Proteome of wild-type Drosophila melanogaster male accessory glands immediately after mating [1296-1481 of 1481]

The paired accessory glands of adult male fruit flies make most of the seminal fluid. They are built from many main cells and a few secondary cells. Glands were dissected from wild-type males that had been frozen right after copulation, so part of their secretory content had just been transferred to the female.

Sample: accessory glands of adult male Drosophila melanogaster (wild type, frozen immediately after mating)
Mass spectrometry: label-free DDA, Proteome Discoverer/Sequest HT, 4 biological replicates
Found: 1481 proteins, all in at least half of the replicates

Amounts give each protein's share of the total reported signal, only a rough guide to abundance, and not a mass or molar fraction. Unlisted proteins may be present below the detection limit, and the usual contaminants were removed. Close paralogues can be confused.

| Rank | Gene | Accession | Name | Share (ppm) |
| --- | --- | --- | --- | --- |
| 1296 | i207 | Q9W550 | FI20216p1 | 6 |
| 1297 | Coprox | X2J9R2 | Coproporphyrinogen oxidase | 6 |
| 1298 | CG8417 | Q9VH77 | Mannose-6-phosphate isomerase | 6 |
| 1299 | CG3909 | Q9XZ19 | WD_REPEATS_REGION domain-containing protein | 5.9 |
| 1300 | Cyp12a5 | Q9VE01 | Probable cytochrome P450 12a5, mitochondrial | 5.9 |
| 1301 | sip3 | A0A0B4KHH2 | RING-type E3 ubiquitin transferase | 5.9 |
| 1302 | CG10077 | Q8MZI3 | RNA helicase | 5.8 |
| 1303 | Lsp2 | X2JCV2 | Larval serum protein 2, isoform B | 5.8 |
| 1304 | Agxt | Q9W3Z3 | Alanine--glyoxylate aminotransferase | 5.8 |
| 1305 | Map205 | A0A0B4KI71 | Microtubule-associated protein 205, isoform C | 5.8 |
| 1306 | peng | O61345 | Protein penguin | 5.8 |
| 1307 | CG7048 | E1JIT4 | Prefoldin 5, isoform B | 5.8 |
| 1308 | EndoGI | Q9V3V9 | Endonuclease G inhibitor, isoform A | 5.7 |
| 1309 | CG2975 | Q9VQH6 | N-acetylgalactosaminide beta-1,3-galactosyltransferase | 5.7 |
| 1310 | CG12773 | O46100 | EG:8D8.3 protein | 5.7 |
| 1311 | Dmel\CG34199 | Q6IM52 | HDC07468 | 5.7 |
| 1312 | Tim9a | X2JEU5 | Mitochondrial import inner membrane translocase subunit | 5.7 |
| 1313 | Dmel\CG7565 | Q9VSC9 | FI19480p1 | 5.7 |
| 1314 | Dmel\CG11367 | Q9VNR8 | LD47277p | 5.7 |
| 1315 | Aats-tyr | Q9VV60 | Tyrosine--tRNA ligase | 5.7 |
| 1316 | Dhrs4 | Q9VRJ4 | Dehydrogenase/reductase 4 | 5.6 |
| 1317 | cact | Q03017 | NF-kappa-B inhibitor cactus | 5.6 |
| 1318 | AGO2 | Q9VUQ5 | Protein argonaute-2 | 5.6 |
| 1319 | CkIIalpha | A4V2B8 | Casein kinase IIalpha, isoform C | 5.6 |
| 1320 | Arp3 | P32392 | Actin-related protein 3 | 5.5 |
| 1321 | Nulp1 | Q9Y109 | BcDNA.GH11023 | 5.4 |
| 1322 | Spt-I | Q6NR46 | Serine palmitoyltransferase 1 | 5.4 |
| 1323 | CG5885 | Q9VL69 | Signal sequence receptor subunit gamma | 5.4 |
| 1324 | Obsc | A8DYP0 | Protein Obscurin | 5.4 |
| 1325 | Dip-B | Q9VFQ9 | Dipeptidase B, isoform A | 5.4 |
| 1326 | BcDNA.GH02384 | Q9Y168 | BcDNA.GH02384 | 5.4 |
| 1327 | Acbp8 | Q9VWD5 | LD35087p | 5.4 |
| 1328 | CG30022;CG30023 | Q86PD3 | Persulfide dioxygenase ETHE1, mitochondrial | 5.3 |
| 1329 | Ppm1 | Q9W0Q0 | protein-serine/threonine phosphatase | 5.3 |
| 1330 | mRpL2 | Q9VTF8 | Mitochondrial ribosomal protein L2 | 5.3 |
| 1331 | mtSSB | P54622 | Single-stranded DNA-binding protein, mitochondrial | 5.3 |
| 1332 | L2HGDH | Q9VJ28 | L-2-hydroxyglutarate dehydrogenase, mitochondrial | 5.3 |
| 1333 | Ltn1 | Q9VW09 | E3 ubiquitin-protein ligase listerin | 5.2 |
| 1334 | Sf3b2 | Q9VQK7 | LD45152p | 5.2 |
| 1335 | CG2658 | Q9W4W8 | Paraplegin, isoform A | 5.2 |
| 1336 | Clbn | Q9VBX1 | Ribosome quality control complex subunit NEMF homolog | 5.1 |
| 1337 | Psat | Q9VAN0 | Phosphoserine aminotransferase | 5.1 |
| 1338 | Psn | O02194 | Presenilin homolog | 5.1 |
| 1339 | lola | P42284 | Longitudinals lacking protein, isoforms H/M/V | 5.1 |
| 1340 | CG4747 | X2JDP6 | Glyoxylate reductase 1 homolog | 5 |
| 1341 | Rop | Q07327 | Protein ROP | 4.9 |
| 1342 | CG8547 | Q0E980 | Uncharacterized protein, isoform C | 4.9 |
| 1343 | bur | Q9VIE7 | Glutamine amidotransferase | 4.9 |
| 1344 | wdp | Q9W266 | Protein windpipe | 4.8 |
| 1345 | CG11665 | Q7JWI7 | Hermes, isoform A | 4.8 |
| 1346 | tmod | A0A0B4K6N4 | Tropomodulin, isoform N | 4.8 |
| 1347 | CG5793 | Q9VDE2 | oxaloacetate tautomerase | 4.7 |
| 1348 | Aats-val | Q0E993 | Valyl-tRNA synthetase | 4.7 |
| 1349 | CG17471 | Q8SXX1 | Phosphatidylinositol 5-phosphate 4-kinase, isoform A | 4.6 |
| 1350 | Cog3 | Q961G1 | Conserved oligomeric Golgi complex subunit 3 | 4.6 |
| 1351 | Dmel\CG10513 | Q9VBT7 | GH13495p | 4.6 |
| 1352 | La | P40796 | La protein homolog | 4.6 |
| 1353 | Dmel\CG42307 | B7Z0C9 | GH15104p1 | 4.6 |
| 1354 | CG6707 | Q9VT69 | Phosphatidylinositol-4,5-bisphosphate 4-phosphatase | 4.5 |
| 1355 | Rab14 | Q86BK8 | Ras-related protein Rab-14 | 4.4 |
| 1356 | Cp190 | Q24478 | Centrosome-associated zinc finger protein Cp190 | 4.4 |
| 1357 | CG8979 | A0A0B4KEK7 | Proteasome inhibitor 31 kDa, isoform D | 4.4 |
| 1358 | shot | A1Z9J3 | Short stop, isoform H | 4.4 |
| 1359 | p47 | Q7K3Z3 | NSFL1 cofactor p47 | 4.4 |
| 1360 | rl | P40417 | Mitogen-activated protein kinase ERK-A | 4.4 |
| 1361 | AnxB10 | P22465 | Annexin B10 | 4.3 |
| 1362 | eIF4G2 | Q9VCH1 | Eukaryotic translation initiation factor 4G2, isoform A | 4.3 |
| 1363 | CG2118 | Q8I0S9 | Methylcrotonoyl-CoA carboxylase 1, isoform B | 4.2 |
| 1364 | CG45078 | C0HK94 | Uncharacterized protein CG45078 | 4.1 |
| 1365 | Dmel\CG4658 | Q9VL57 | RE10231p | 4.1 |
| 1366 | Irp-1A | Q9VCV4 | Citrate hydro-lyase | 4.1 |
| 1367 | CG10359 | B7Z0B3 | Uncharacterized protein, isoform G | 3.9 |
| 1368 | kra | Q9VNE2 | Protein krasavietz | 3.9 |
| 1369 | CG11752 | Q9VZ01 | Complex I-9kD | 3.9 |
| 1370 | eIF2B-gamma | A1ZA22 | Eukaryotic translation initiation factor 2B subunit gamma | 3.9 |
| 1371 | nudC | Q9VVA6 | Nuclear migration protein nudC | 3.8 |
| 1372 | AP-47 | O62531 | Adaptor protein complex 1, mu subunit | 3.8 |
| 1373 | alpha4GT2 | Q9VBL5 | Alpha-1,4-N-acetylglucosaminyltransferase | 3.8 |
| 1374 | l(2)tid | Q27237 | DnaJ homolog l(2)tid, mitochondrial | 3.8 |
| 1375 | CG9629 | Q8SXQ1 | Aldehyde dehydrogenase 7 family member A1 | 3.8 |
| 1376 | Dmel\CG9330 | Q9VW13 | ATP-binding cassette sub-family F member 3 | 3.7 |
| 1377 | Dmel\CG17919 | Q9VI09 | GH14494p | 3.7 |
| 1378 | Arc42 | Q9VDT1 | Short-chain specific acyl-CoA dehydrogenase, mitochondrial | 3.7 |
| 1379 | Pax | Q966T5 | Paxillin, isoform D | 3.7 |
| 1380 | CG4603 | M9PED6 | Ubiquitin thioesterase OTU1 | 3.7 |
| 1381 | AP-50 | O62530 | Adaptor protein complex 2, mu subunit, isoform A | 3.7 |
| 1382 | Synd | Q9VDI1 | LD46328p | 3.6 |
| 1383 | mRpL30 | Q9W4I3 | 39S ribosomal protein L30, mitochondrial | 3.6 |
| 1384 | Rbcn-3B | Q9W543 | Rabconnectin-3B, isoform A | 3.6 |
| 1385 | lap | A0A0B4KGC6 | Like-AP180, isoform H | 3.6 |
| 1386 | cg15011 | Q9VZF2 | LD05244p | 3.5 |
| 1387 | CG43319 | A0A0B4K6K5 | Seminal fluid protein | 3.5 |
| 1388 | Usp7 | Q9VYQ8 | Ubiquitin carboxyl-terminal hydrolase 7 | 3.4 |
| 1389 | Glycogenin | Q9W2J5 | Uncharacterized protein, isoform A | 3.4 |
| 1390 | gry | Q8IRE3 | Trafficking protein particle complex subunit 11 | 3.4 |
| 1391 | CG15067 | A1ZB61 | Bomanin bicipital 2, isoform A | 3.4 |
| 1392 | CG15155 | Q9VJ99 | Uncharacterized protein, isoform A | 3.4 |
| 1393 | if | P12080 | Integrin alpha-PS2 | 3.4 |
| 1394 | CG4849 | Q9VAX8 | 116 kDa U5 small nuclear ribonucleoprotein component | 3.4 |
| 1395 | bif | M9PHL6 | Bifocal, isoform E | 3.4 |
| 1396 | Ldsdh1 | Q9W3K9 | Short-chain dehydrogenase/reductase 3 | 3.3 |
| 1397 | CG32626 | X2JEY5 | AMP deaminase | 3.3 |
| 1398 | Saf-B | Q8IMV6 | Scaffold attachment factor B, isoform B | 3.2 |
| 1399 | Ucp4A | Q9VX14 | RH64870p | 3.2 |
| 1400 | CG8486 | E1JHB4 | Piezo-type mechanosensitive ion channel component | 3.2 |
| 1401 | hfp | Q8T6B9 | Poly(U)-binding-splicing factor hfp | 3.1 |
| 1402 | sec24 | A0A0B4LEK8 | Secretory 24AB, isoform C | 3.1 |
| 1403 | Sh3beta | M9MRQ6 | Sh3beta, isoform E | 3 |
| 1404 | ck | G7H829 | Crinkled, isoform C | 3 |
| 1405 | Nopp140 | M9PFZ1 | Nopp140, isoform E | 3 |
| 1406 | Eb1 | Q9XZ57 | Eb1, isoform E | 3 |
| 1407 | CG32500 | Q8SY96 | NFU1 iron-sulfur cluster scaffold homolog, mitochondrial | 2.9 |
| 1408 | Csat | Q9W4W6 | CMP-sialic acid/UDP-galactose transporter | 2.9 |
| 1409 | Prat2 | Q967S0 | Amidophosphoribosyltransferase | 2.9 |
| 1410 | CG5045 | Q9VKY3 | ATP-dependent Clp protease proteolytic subunit | 2.9 |
| 1411 | chb | Q9NBD7 | CLIP-associating protein | 2.8 |
| 1412 | Larp4B | Q9I7T7 | La-related protein Larp4B | 2.8 |
| 1413 | CG32549 | Q9VWV5 | 5' nucleotidase B, isoform G | 2.7 |
| 1414 | Amph | A0A0B4KFR7 | Endophilin-A | 2.7 |
| 1415 | Dmel\CG18178 | Q9VT38 | GH03795p | 2.6 |
| 1416 | veil | Q7K0L5 | 5'-nucleotidase | 2.6 |
| 1417 | CG8801 | A0A0B4LEY9 | Nucleolar GTP-binding protein 1 | 2.6 |
| 1418 | CG5205 | Q9VF56 | Obelus | 2.6 |
| 1419 | l(2)gl | P08111 | Lethal(2) giant larvae protein | 2.5 |
| 1420 | Hex-A | Q9W330 | Phosphotransferase | 2.5 |
| 1421 | Ote | P20240 | Otefin | 2.5 |
| 1422 | poe | Q9VLT5 | Protein purity of essence | 2.4 |
| 1423 | arm | M9PGG4 | Armadillo segment polarity protein | 2.3 |
| 1424 | CG32833 | Q8MLS8 | Peptidase S1 domain-containing protein | 2.3 |
| 1425 | Usp10 | Q9W0L7 | ubiquitinyl hydrolase 1 | 2.2 |
| 1426 | PP2A-B' | Q5BIJ2 | Serine/threonine protein phosphatase 2A regulatory subunit | 2.2 |
| 1427 | CG9509 | Q9VY04 | Fezzik, isoform A | 2.1 |
| 1428 | Art1 | Q9VGW7 | Arginine methyltransferase 1 | 2 |
| 1429 | Mtx2 | Q9VW58 | LD33138p | 2 |
| 1430 | CG1941 | Q7JYK2 | Acyltransferase | 2 |
| 1431 | slik | Q9W179 | Sterile20-like kinase, isoform B | 1.9 |
| 1432 | Dpck | Q9VI57 | Dephospho-CoA kinase | 1.9 |
| 1433 | Amy-d | P81641 | Alpha-amylase B | 1.8 |
| 1434 | CG14043 | Q9VMX1 | KIF-binding protein | 1.8 |
| 1435 | Cyp6a17 | A0A0B4LF54 | Cytochrome P450-6a17, isoform B | 1.8 |
| 1436 | su(r) | Q9W374 | Dihydropyrimidine dehydrogenase | 1.7 |
| 1437 | fab1 | O96838 | Putative 1-phosphatidylinositol 3-phosphate 5-kinase | 1.7 |
| 1438 | 825-Oak | Q8IQU7 | 825-Oak | 1.7 |
| 1439 | mts | X2JDI1 | Serine/threonine-protein phosphatase | 1.7 |
| 1440 | Ppat-Dpck | Q9VRP4 | Bifunctional phosphopantetheine adenylyltransferase - Dephospho-CoA kinase | 1.7 |
| 1441 | Rint1 | Q9VS46 | RINT1-like protein | 1.7 |
| 1442 | Polr2B | P08266 | DNA-directed RNA polymerase II subunit RPB2 | 1.7 |
| 1443 | CG14526 | Q9Y136 | Neprilysin-like 21 | 1.6 |
| 1444 | mRpL19 | Q9VHN6 | Large ribosomal subunit protein bL19m | 1.5 |
| 1445 | SNF4Agamma | Q7JQX9 | FI14001p1 | 1.5 |
| 1446 | l(1)G0193 | Q7KVT8 | Lethal (1) G0193, isoform B | 1.5 |
| 1447 | Gint3 | Q7K0S5 | GDI interacting protein 3, isoform B | 1.4 |
| 1448 | cpo | A0A0B4KGV8 | Couch potato, isoform O | 1.4 |
| 1449 | Rbcn-3A | Q9W425 | Rabconnectin-3A | 1.3 |
| 1450 | CG11113 | A1Z6Y1 | Uncharacterized protein | 1.3 |
| 1451 | CG42258 | Q9VYM7 | Uncharacterized protein, isoform C | 1.2 |
| 1452 | row | A0A0B4KER0 | Relative of woc, isoform C | 1.2 |
| 1453 | Herp | Q9VLW9 | Homocysteine-induced endoplasmic reticulum protein, isoform A | 1.2 |
| 1454 | Sps1 | O18373 | Inactive selenide, water dikinase-like protein | 1.2 |
| 1455 | Jon99Cii | C0HKF7 | Serine protease 1 | 1.1 |
| 1456 | Hsp68 | O97125 | Heat shock protein 68 | 1.1 |
| 1457 | yata | Q9VAH7 | N-terminal kinase-like protein | 1.1 |
| 1458 | mPges2 | Q9V420 | FI02878p | 0.99 |
| 1459 | CG7971 | Q9W0B0 | Serine-arginine repetitive matrix 2/3/4, isoform C | 0.96 |
| 1460 | CG6673 | Q9VSL4 | Glutathione S transferase O2, isoform B | 0.92 |
| 1461 | CG6937 | Q9VCY1 | RRM domain-containing protein | 0.92 |
| 1462 | mlt | Q7K549 | GH13040p | 0.83 |
| 1463 | alpha-Est7 | Q9VIB5 | Carboxylic ester hydrolase | 0.8 |
| 1464 | Arc1 | Q7K1U0 | Activity-regulated cytoskeleton associated protein 1 | 0.78 |
| 1465 | Fs(2)Ket | O18388 | Importin subunit beta | 0.75 |
| 1466 | Dmel\CG16898 | A1ZBR1 | FI06026p | 0.73 |
| 1467 | CG6910 | Q9VTU9 | Inositol oxygenase | 0.72 |
| 1468 | ste24a | Q7K172 | CAAX prenyl protease | 0.71 |
| 1469 | betaTub60D | A0A0B4LGH1 | Tubulin beta chain | 0.66 |
| 1470 | CG42354 | M9PHV4 | Uncharacterized protein, isoform F | 0.62 |
| 1471 | l(1)G0320 | Q9W335 | Signal sequence receptor subunit alpha | 0.6 |
| 1472 | Gfat1 | Q7PLC5 | Glutamine--fructose-6-phosphate transaminase (isomerizing) | 0.59 |
| 1473 | ytr | Q9W1I6 | U4/U6.U5 small nuclear ribonucleoprotein 27 kDa protein | 0.57 |
| 1474 | Pfk | A0A0B4KFI7 | ATP-dependent 6-phosphofructokinase | 0.55 |
| 1475 | foi | Q9VSL7 | Zinc transporter foi | 0.52 |
| 1476 | CG10924 | Q7JXB5 | Phosphoenolpyruvate carboxykinase (GTP) | 0.47 |
| 1477 | Upf1 | Q9VYS3 | Regulator of nonsense transcripts 1 homolog | 0.45 |
| 1478 | Nbr | Q9VIF1 | Exonuclease mut-7 homolog | 0.45 |
| 1479 | CG14095 | Q9VVZ4 | Uncharacterized protein | 0.35 |
| 1480 | CG9510 | Q9VLG9 | Argininosuccinate lyase, isoform B | 0.35 |
| 1481 | CalpA | A8DYJ3 | Calpain-A, isoform C | 0.3 |